Title: trmL (tRNA (cytidine(34)-2'-O)-methyltransferase) in Escherichia coli

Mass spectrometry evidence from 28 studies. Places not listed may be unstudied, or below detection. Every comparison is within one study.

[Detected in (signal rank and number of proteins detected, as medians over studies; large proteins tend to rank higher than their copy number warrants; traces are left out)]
cultured cells (Escherichia coli with Escherichia virus T7): rank 1000 of 2700 (1 study)
cultured cells: rank 1200 of 2100 (23 studies, middle half 890 to 1400)
biofilm: rank 1400 of 2400 (1 study)
cultured cells (Escherichia coli with Escherichia phage hildybeyeler): rank 1600 of 2400 (1 study)

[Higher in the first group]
45 min outgrowth vs stationary phase (0 min) — Escherichia coli K-12 cells growing in LB — 4.6× (n=2)
90 min outgrowth vs stationary phase (0 min) — Escherichia coli K-12 cells growing in LB — 4.6× (n=2)
nitroxoline-resistant mutant M10 vs wild type — Escherichia coli ATCC 25922 grown to early stationary phase in Mueller-Hinton broth — 1.8× (n=4)
tusA deletion vs wild type — Escherichia coli BW25113 cells grown anaerobically in LB with nitrate — 1.7× (n=3)